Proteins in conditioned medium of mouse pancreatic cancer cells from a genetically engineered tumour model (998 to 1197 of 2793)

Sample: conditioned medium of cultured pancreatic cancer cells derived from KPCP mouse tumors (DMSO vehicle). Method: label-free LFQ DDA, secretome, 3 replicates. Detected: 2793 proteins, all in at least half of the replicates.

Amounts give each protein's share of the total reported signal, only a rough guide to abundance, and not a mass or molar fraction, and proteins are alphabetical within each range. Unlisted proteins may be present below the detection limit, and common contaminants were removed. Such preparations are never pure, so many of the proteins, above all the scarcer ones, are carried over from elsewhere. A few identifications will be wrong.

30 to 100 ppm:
Gene	Accession	Protein
Acaca	Q5SWU9	Acetyl-CoA carboxylase 1
Acin1	Q9JIX8	Apoptotic chromatin condensation inducer in the nucleus
Acp6	Q8BP40	Lysophosphatidic acid phosphatase type 6
Actr1a	P61164	Alpha-centractin
Adam15	O88839	Disintegrin and metalloproteinase domain-containing protein 15
Adk	P55264	Adenosine kinase
Ago2	Q8CJG0	Protein argonaute-2
Aifm1	Q9Z0X1	Apoptosis-inducing factor 1, mitochondrial
Ak3	Q9WTP7	GTP:AMP phosphotransferase AK3, mitochondrial
Ampd2	Q9DBT5	AMP deaminase 2
Angptl2	Q9R045	Angiopoietin-related protein 2
Anp32b	Q9EST5	Acidic leucine-rich nuclear phosphoprotein 32 family member B
Anxa4	P97429	Annexin A4
Arih1	Q9Z1K5	E3 ubiquitin-protein ligase ARIH1
Arpc5	Q9CPW4	Actin-related protein 2/3 complex subunit 5
Bcat1	P24288	Branched-chain-amino-acid aminotransferase, cytosolic
Bclaf1	Q8K019	Bcl-2-associated transcription factor 1
Brox	Q8K2Q7	BRO1 domain-containing protein BROX
Bzw1	Q9CQC6	eIF5-mimic protein 2
Bzw2	Q91VK1	eIF5-mimic protein 1
C1s1	Q8CG14	Complement C1s-1 subcomponent
Carm1	Q9WVG6	Histone-arginine methyltransferase CARM1
Cavin1	O54724	Caveolae-associated protein 1
Cbr1	P48758	Carbonyl reductase [NADPH] 1
Ccdc25	Q78PG9	Coiled-coil domain-containing protein 25
Cgref1	Q8R1U2	Cell growth regulator with EF hand domain protein 1
Chd4	Q6PDQ2	Chromodomain-helicase-DNA-binding protein 4
Chid1	Q922Q9	Chitinase domain-containing protein 1
Chst14	Q80V53	Carbohydrate sulfotransferase 14
Ckap5	A2AGT5	Cytoskeleton-associated protein 5
Clasp1	E9Q6L0	CLIP-associating protein 1
Cluh	Q5SW19	Clustered mitochondria protein homolog
Cndp2	Q9D1A2	Cytosolic non-specific dipeptidase
Cnn3	Q9DAW9	Calponin-3
Cnpy2	Q9QXT0	Protein canopy homolog 2
Col6a2	Q02788	Collagen alpha-2(VI) chain
Cops5	O35864	COP9 signalosome complex subunit 5
Cops7a	Q9CZ04	COP9 signalosome complex subunit 7a
Cops8	Q8VBV7	COP9 signalosome complex subunit 8
Cpsf1	Q9EPU4	Cleavage and polyadenylation specificity factor subunit 1
Crim1	Q9JLL0	Cysteine-rich motor neuron 1 protein
Crot	Q9DC50	Peroxisomal carnitine O-octanoyltransferase
Ctbp2	P56546	C-terminal-binding protein 2
Ctla2a	P12399	Protein CTLA-2-alpha
Cxcl12	P40224	Stromal cell-derived factor 1
Cyb5a	P56395	Cytochrome b5
Ddx21	Q9JIK5	Nucleolar RNA helicase 2
Ddx39a	Q8VDW0	ATP-dependent RNA helicase DDX39A
Ddx42	Q810A7	ATP-dependent RNA helicase DDX42
Dkc1	Q9ESX5	H/ACA ribonucleoprotein complex subunit DKC1
Dlg1	Q811D0	Disks large homolog 1
Dnm1l	Q8K1M6	Dynamin-1-like protein
Dnm2	P39054	Dynamin-2
Dut	Q9CQ43	Deoxyuridine 5'-triphosphate nucleotidohydrolase
Dynll2	Q9D0M5	Dynein light chain 2, cytoplasmic
Egfr	Q01279	Epidermal growth factor receptor
Eif4e	P63073	Eukaryotic translation initiation factor 4E
Eif5	P59325	Eukaryotic translation initiation factor 5
Enoph1	Q8BGB7	Enolase-phosphatase E1
Ephb4	P54761	Ephrin type-B receptor 4
Eps8l2	Q99K30	Epidermal growth factor receptor kinase substrate 8-like protein 2
Extl2	Q9ES89	Exostosin-like 2
F11r	O88792	Junctional adhesion molecule A
Fam3c	Q91VU0	Protein FAM3C
Fubp1	Q91WJ8	Far upstream element-binding protein 1
G3bp2	P97379	Ras GTPase-activating protein-binding protein 2
Galk1	Q9R0N0	Galactokinase
Galnt4	O08832	Polypeptide N-acetylgalactosaminyltransferase 4
Galnt7	Q80VA0	N-acetylgalactosaminyltransferase 7
Gclm	O09172	Glutamate--cysteine ligase regulatory subunit
Ggct	Q9D7X8	Gamma-glutamylcyclotransferase
Ghr	P16882	Growth hormone receptor
Gnb2	P62880	Guanine nucleotide-binding protein G(I)/G(S)/G(T) subunit beta-2
Gns	Q8BFR4	N-acetylglucosamine-6-sulfatase
Gvin1	Q80SU7	Interferon-induced very large GTPase 1
Hdhd2	Q3UGR5	Haloacid dehalogenase-like hydrolase domain-containing protein 2
Hk2	O08528	Hexokinase-2
Hmgb3	O54879	High mobility group protein B3
Hmgn2	P09602	Non-histone chromosomal protein HMG-17
Hnrnpll	Q921F4	Heterogeneous nuclear ribonucleoprotein L-like
Idh2	P54071	Isocitrate dehydrogenase [NADP], mitochondrial
Igsf8	Q8R366	Immunoglobulin superfamily member 8
Itpa	Q9D892	Inosine triphosphate pyrophosphatase
Jpt2	Q6PGH2	Jupiter microtubule associated homolog 2
Khdrbs1	Q60749	KH domain-containing, RNA-binding, signal transduction-associated protein 1
Lsm3	P62311	U6 snRNA-associated Sm-like protein LSm3
Lsm8	Q6ZWM4	U6 snRNA-associated Sm-like protein LSm8
Map2k1	P31938	Dual specificity mitogen-activated protein kinase kinase 1
Mars1	Q68FL6	Methionine--tRNA ligase, cytoplasmic
Matr3	Q8K310	Matrin-3
Metap2	O08663	Methionine aminopeptidase 2
Mgat2	Q921V5	Alpha-1,6-mannosyl-glycoprotein 2-beta-N-acetylglucosaminyltransferase
Mprip	P97434	Myosin phosphatase Rho-interacting protein
Mthfd1	Q922D8	C-1-tetrahydrofolate synthase, cytoplasmic
Mvp	Q9EQK5	Major vault protein
Mydgf	Q9CPT4	Myeloid-derived growth factor
Myg1	Q9JK81	MYG1 exonuclease
Nae1	Q8VBW6	NEDD8-activating enzyme E1 regulatory subunit
Nap1l4	Q78ZA7	Nucleosome assembly protein 1-like 4
Nasp	Q99MD9	Nuclear autoantigenic sperm protein
Nedd8	P29595	Ubiquitin-like protein NEDD8
Nisch	Q80TM9	Nischarin
Nit1	Q8VDK1	Deaminated glutathione amidase
Nle1	Q8VEJ4	Notchless protein homolog 1
Nmi	O35309	N-myc-interactor
Nop58	Q6DFW4	Nucleolar protein 58
Notch2	O35516	Neurogenic locus notch homolog protein 2
Npepl1	Q6NSR8	Probable aminopeptidase NPEPL1
Nt5c	Q9JM14	5'(3')-deoxyribonucleotidase, cytosolic type
Nt5c2	Q3V1L4	Cytosolic purine 5'-nucleotidase
Nudcd1	Q6PIP5	NudC domain-containing protein 1
Numa1	E9Q7G0	Nuclear mitotic apparatus protein 1
Nutf2	P61971	Nuclear transport factor 2
Oat	P29758	Ornithine aminotransferase, mitochondrial
Ogfr	Q99PG2	Opioid growth factor receptor
Oxct1	Q9D0K2	Succinyl-CoA:3-ketoacid coenzyme A transferase 1, mitochondrial
Pepd	Q11136	Xaa-Pro dipeptidase
Pfdn6	Q03958	Prefoldin subunit 6
Pgm3	Q9CYR6	Phosphoacetylglucosamine mutase
Picalm	Q7M6Y3	Phosphatidylinositol-binding clathrin assembly protein
Pitpnb	P53811	Phosphatidylinositol transfer protein beta isoform
Plin3	Q9DBG5	Perilipin-3
Pml	Q60953	Protein PML
Ppp1r12a	Q9DBR7	Protein phosphatase 1 regulatory subunit 12A
Ppp2r5d	Q91V89	Serine/threonine-protein phosphatase 2A 56 kDa regulatory subunit
Ppp5c	Q60676	Serine/threonine-protein phosphatase 5
Ppp6r3	Q922D4	Serine/threonine-protein phosphatase 6 regulatory subunit 3
Ppt1	O88531	Palmitoyl-protein thioesterase 1
Prdx3	P20108	Thioredoxin-dependent peroxide reductase, mitochondrial
Prkaca	P05132	cAMP-dependent protein kinase catalytic subunit alpha
Proc	P33587	Vitamin K-dependent protein C
Prps2	Q9CS42	Ribose-phosphate pyrophosphokinase 2
Prrc2c	Q3TLH4	Protein PRRC2C
Psmd14	O35593	26S proteasome non-ATPase regulatory subunit 14
Psmd4	O35226	26S proteasome non-ATPase regulatory subunit 4
Psme3	P61290	Proteasome activator complex subunit 3
Ptprf	A2A8L5	Receptor-type tyrosine-protein phosphatase F
Ptprg	Q05909	Receptor-type tyrosine-protein phosphatase gamma
Ptprs	B0V2N1	Receptor-type tyrosine-protein phosphatase S
Purb	O35295	Transcriptional regulator protein Pur-beta
Pycr3	Q9DCC4	Pyrroline-5-carboxylate reductase 3
Q80UB0	Q80UB0	Testin-2
Q91V76	Q91V76	Ester hydrolase C11orf54 homolog
Qdpr	Q8BVI4	Dihydropteridine reductase
Ranbp3	Q9CT10	Ran-binding protein 3
Rexo2	Q9D8S4	Oligoribonuclease, mitochondrial
Rpia	P47968	Ribose-5-phosphate isomerase
Rpl4	Q9D8E6	Large ribosomal subunit protein uL4
Rps11	P62281	Small ribosomal subunit protein uS17
Rps18	P62270	Small ribosomal subunit protein uS13
Rps2	P25444	Small ribosomal subunit protein uS5
Rps3a	P97351	Small ribosomal subunit protein eS1
Rrp9	Q91WM3	U3 small nucleolar RNA-interacting protein 2
Safb	D3YXK2	Scaffold attachment factor B1
Sbds	P70122	Ribosome maturation protein SBDS
Sec24b	Q80ZX0	SEC24 homolog B, COPII coat complex component
Sec24d	Q6NXL1	SEC24 homolog D, COPII coat complex component
Sephs1	Q8BH69	Selenide, water dikinase 1
Sf3a3	Q9D554	Splicing factor 3A subunit 3
Sf3b2	Q3UJB0	Splicing factor 3B subunit 2
Skic8	Q9ERF3	Superkiller complex protein 8
Smarcc1	P97496	SWI/SNF complex subunit SMARCC1
Smyd5	Q3TYX3	Protein-lysine N-trimethyltransferase SMYD5
Snrpd1	P62315	Small nuclear ribonucleoprotein Sm D1
Snrpd3	P62320	Small nuclear ribonucleoprotein Sm D3
Snx1	Q9WV80	Sorting nexin-1
Snx5	Q9D8U8	Sorting nexin-5
Snx9	Q91VH2	Sorting nexin-9
Sorbs2	Q3UTJ2	Sorbin and SH3 domain-containing protein 2
Sri	Q6P069	Sorcin
Srrt	Q99MR6	Serrate RNA effector molecule homolog
Ssb	P32067	Lupus La protein homolog
St3gal6	Q8VIB3	Type 2 lactosamine alpha-2,3-sialyltransferase
Stag2	O35638	Cohesin subunit SA-2
Sugt1	Q9CX34	Protein SGT1 homolog
Supt5h	O55201	Transcription elongation factor SPT5
Tcerg1	Q8CGF7	Transcription elongation regulator 1
Tfpi	O54819	Tissue factor pathway inhibitor
Thrap3	Q569Z6	Thyroid hormone receptor-associated protein 3
Thumpd1	Q99J36	THUMP domain-containing protein 1
Timm8a1	Q9WVA2	Mitochondrial import inner membrane translocase subunit Tim8 A
Tiprl	Q8BH58	TIP41-like protein
Tmod3	Q9JHJ0	Tropomodulin-3
Tor1aip1	Q921T2	Torsin-1A-interacting protein 1
Tor1b	Q9ER41	Torsin-1B
Tpp1	O89023	Tripeptidyl-peptidase 1
Trip10	Q8CJ53	Cdc42-interacting protein 4
Tsc22d1	P62500	TSC22 domain family protein 1
Tubb6	Q922F4	Tubulin beta-6 chain
Txndc5	Q91W90	Thioredoxin domain-containing protein 5
Uba3	Q8C878	NEDD8-activating enzyme E1 catalytic subunit
Ubqln1	Q8R317	Ubiquilin-1
Uchl5	Q9WUP7	Ubiquitin carboxyl-terminal hydrolase isozyme L5
Ugp2	Q91ZJ5	UTP--glucose-1-phosphate uridylyltransferase
Upf1	Q9EPU0	Regulator of nonsense transcripts 1
Usp39	Q3TIX9	Ubiquitin carboxyl-terminal hydrolase 39
Vasn	Q9CZT5	Vasorin
Wdr77	Q99J09	Methylosome protein WDR77
Ybx1	P62960	Y-box-binding protein 1
Ythdf3	Q8BYK6	YTH domain-containing family protein 3